h6pd.S, GDH/6PGL endoplasmic bifunctional protein isoform X1, Xenopus laevis

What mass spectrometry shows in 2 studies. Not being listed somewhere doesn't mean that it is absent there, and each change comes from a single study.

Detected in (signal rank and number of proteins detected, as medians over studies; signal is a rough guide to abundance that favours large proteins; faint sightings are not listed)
oocytes — no. 3400 of 5100 (1 study)

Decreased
Xenopus laevis A6-MCI kidney epithelial cells (inducible Multicilin); dexamethasone (48 h) vs not induced: 1.5x (n=3)
Xenopus laevis A6-MCI kidney epithelial cells (inducible Multicilin); dexamethasone (72 h) vs not induced: 1.5x (n=3)